Chaperone protein DnaK (dnaK), Citrobacter rodentium

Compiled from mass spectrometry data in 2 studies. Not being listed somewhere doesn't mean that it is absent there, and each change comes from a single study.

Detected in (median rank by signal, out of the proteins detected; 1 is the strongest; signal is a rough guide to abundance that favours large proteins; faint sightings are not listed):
- colon epithelium (Mus musculus with Citrobacter rodentium)  #1400 of 6300 (1 study)

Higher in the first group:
- wild-type C. rodentium-attached cells (6 dpi) vs uninfected, in EpCAM+ colonic epithelial cells sorted from distal colon of C57BL/6 mice: 23-fold (n=3)
- CRM12 C. rodentium-attached cells (6 dpi) vs uninfected, in EpCAM+ colonic epithelial cells sorted from distal colon of C57BL/6 mice: 8.2-fold (n=3)
- C. rodentium-attached vs non-attached cells, wild-type infection at 6 dpi, in EpCAM+ colonic epithelial cells sorted from distal colon of C57BL/6 mice: 11-fold (n=3)
- C. rodentium-attached vs non-attached cells, CRM12 infection at 6 dpi, in EpCAM+ colonic epithelial cells sorted from distal colon of C57BL/6 mice: 4.5-fold (n=3)